**Arabidopsis thaliana At1g53240, Malate dehydrogenase 1, mitochondrial**

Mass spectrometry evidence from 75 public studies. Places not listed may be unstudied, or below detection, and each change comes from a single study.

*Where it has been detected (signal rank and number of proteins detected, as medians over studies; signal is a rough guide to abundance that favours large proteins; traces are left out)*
* cultured cells; no. 64 of 3500 (3 studies, 40 to 95)
* seedling; no. 110 of 3800 (19 studies, middle half 80 to 190)
* root; no. 140 of 4800 (7 studies, 26 to 310)
* seedling (Arabidopsis thaliana with Actinacidiphila cocklensis); no. 110 of 2400 (1 study)
* seedling (Arabidopsis thaliana with Actinacidiphila bryophytorum); no. 110 of 2400 (1 study)
* leaf; no. 120 of 2300 (16 studies, middle half 67 to 160)
* cell suspension culture; no. 180 of 4800 (1 study)
* whole plant; no. 190 of 4800 (4 studies, 63 to 320)
* leaf epidermis; no. 170 of 3700 (1 study)
* shoot; no. 190 of 4100 (6 studies, 50 to 590)
* leaf epidermis (Arabidopsis thaliana with Fusarium graminearum); no. 180 of 3600 (1 study)
* seed; no. 160 of 1400 (3 studies, 130 to 280)
* rosette; no. 220 of 2500 (5 studies, 71 to 1100)
* dry seed; no. 250 of 2800 (1 study)
* embryo; no. 460 of 1900 (1 study)
* leaf trichomes; no. 560 of 940 (1 study)
* mature pollen; no. 2100 of 3700 (1 study)

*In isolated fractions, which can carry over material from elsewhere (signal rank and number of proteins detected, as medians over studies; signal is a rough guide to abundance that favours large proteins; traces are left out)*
* cell suspension culture, soluble fraction; no. 9 of 6000 (1 study)
* pollen, mitochondria; no. 8 of 880 (1 study)
* hypocotyl, cytosol; no. 33 of 2900 (1 study)
* leaf apoplast, apoplastic fluid (Arabidopsis thaliana with Albugo laibachii); no. 83 of 2000 (1 study)
* leaf apoplast, apoplastic fluid; no. 87 of 1800 (1 study)
* cotyledon, soluble fraction; no. 100 of 1800 (1 study)
* leaf apoplast, apoplastic fluid (Arabidopsis thaliana with Albugo candida); no. 120 of 2000 (1 study)
* leaf, thylakoid membranes; no. 100 of 1100 (2 studies, 89 to 120)
* hypocotyl, membranes; no. 100 of 910 (1 study)
* rosette, apoplast; no. 98 of 820 (1 study)
* chloroplasts; no. 230 of 3700 (1 study)
* seed, monosomes; no. 380 of 6300 (1 study)
* leaf, apoplastic fluid; no. 180 of 1300 (1 study)
* leaf, ammonium sulfate fraction; no. 190 of 1300 (1 study)
* seed, polysomes; no. 440 of 5300 (1 study)
* shoot, thylakoids; no. 570 of 2600 (1 study)
* leaf, cell wall; no. 540 of 2300 (1 study)

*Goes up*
* light-grown vs dark-grown, in Arabidopsis thaliana cell suspension cultures: 2.1-fold (n=4)

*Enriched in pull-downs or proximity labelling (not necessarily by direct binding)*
* IMTACT affinity-purified vs crude mitochondrial fraction, flower buds, in mitochondria from flower buds of Arabidopsis thaliana expressing the IMTACT construct: 1.8-fold (n=4)
* SAG101-YFP pull-down vs YFP alone, in GFP-trap pull-downs from rosette leaves of Arabidopsis thaliana 6 h after Pf0-1 avrRps4 infiltration: 2.2-fold (n=4)
* MTF BirA mitochondrial pull-down vs wild-type control pull-down, in streptavidin pull-downs of mitochondria from Arabidopsis thaliana root cell cultures: 3.2-fold (n=3)
* mRACE pull-down of MTF-labelled mitochondria vs wild-type negative control, root cultures, in mRACE affinity purifications from Arabidopsis thaliana root cultures: 3.1-fold (n=3)
* mRACE pull-down of MTF-labelled mitochondria vs wild-type negative control, seedlings, in mRACE affinity purifications from seedlings of Arabidopsis thaliana: 2.8-fold (n=4)